== Type 1 pili usher pathway chaperone CsuC (csuC), Pseudomonas putida ==

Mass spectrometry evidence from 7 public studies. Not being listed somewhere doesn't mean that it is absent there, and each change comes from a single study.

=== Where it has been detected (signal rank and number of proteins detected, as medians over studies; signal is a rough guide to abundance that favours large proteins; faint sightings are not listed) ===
cultured cells — #860 of 1900 (6 studies, 630 to 1300)

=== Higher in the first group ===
engineered Pseudomonas putida KT2440 strain 2162 cells; fleQ deletion vs parent strain: 2.7x (n=4)
Pseudomonas putida KT2440 wild-type strain cultures; acetate vs glucose as carbon source: 2.3x (n=3)
Pseudomonas putida KT2440 wild-type cells carrying plasmid pTE518; 0.5 g/L isoprenol vs glucose: 3x (n=2)
Pseudomonas putida KT2440 wild-type cells carrying plasmid pTE518; 1 g/L isoprenol vs glucose: 3x (n=2)
Pseudomonas putida KT2440 wild-type cells carrying plasmid pTE518; 2 g/L isoprenol vs glucose: 2.1x (n=2)
Pseudomonas putida KT2440 engineered strain 2595; 48 h vs 8 h in deepwell plates: 1.6x (n=3)
Pseudomonas putida KT2440 isoprenol-producing CRISPRi strains; CRISPRi of PP_0812, PP_0815 vs control strain: 2.1x (n=3)

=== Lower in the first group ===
membrane-enriched fraction of cultured Pseudomonas putida BIRD-1 ΔaepXVW mutant cells; 2-aminoethylphosphonate as sole phosphorus source vs low phosphate: 4.7x (n=3)
engineered Pseudomonas putida KT2440 strain 2162 cells; gacA deletion vs parent strain: quantified only in parent 2162 (n=4)